Caenorhabditis elegans txdc-9 (Thioredoxin domain-containing protein 9)

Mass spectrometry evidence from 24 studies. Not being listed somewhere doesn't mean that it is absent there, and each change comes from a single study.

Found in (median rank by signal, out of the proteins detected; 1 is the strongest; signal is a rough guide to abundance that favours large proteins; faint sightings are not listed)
- embryo  no. 630 of 1900 (1 study)
- whole animal  no. 1400 of 5000 (3 studies, 1300 to 1500)
- whole body  no. 1500 of 5200 (6 studies, 900 to 1500)
- whole organism  no. 1500 of 4500 (5 studies, 830 to 1900)
- gonad  no. 1400 of 2500 (1 study)
- adult worm  no. 1300 of 2100 (1 study)
- L4 larva  no. 2200 of 6000 (1 study)
- young adult  no. 2200 of 5200 (2 studies, 1500 to 2900)
- larva  no. 1800 of 3300 (1 study)

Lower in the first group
- adult day 10 vs adult day 1, in single whole adult Caenorhabditis elegans worms: 1.6-fold (n=10)
- adult day 5 vs adult day 1, in single whole adult Caenorhabditis elegans worms: quantified only in Day 1 (n=11)
- day 6 vs day 0, wild type, in insoluble protein aggregates from Caenorhabditis elegans: 1.8-fold (n=3)
- day 5 vs day 1 of adulthood, wild type, in whole adult C. elegans worms: 2.1-fold (n=4)

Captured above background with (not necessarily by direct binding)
- TurboID::NPP-14 pull-down vs TurboID::PIE-1 3'UTR control, in TurboID proximity-labelling pull-downs from adult Caenorhabditis elegans: 2.2-fold (n=3)
- UNC-45-miniTurbo proximity labelling vs UNC-45-FLAG negative control, in streptavidin pull-downs from young adult Caenorhabditis elegans with transgenes expressed in body wall muscle: quantified only in UNC-45 miniTurbo (n=5)
- UNC-45-miniTurbo proximity labelling vs muscle cytosolic TurboID, in streptavidin pull-downs from young adult Caenorhabditis elegans with transgenes expressed in body wall muscle: quantified only in UNC-45 miniTurbo (n=5)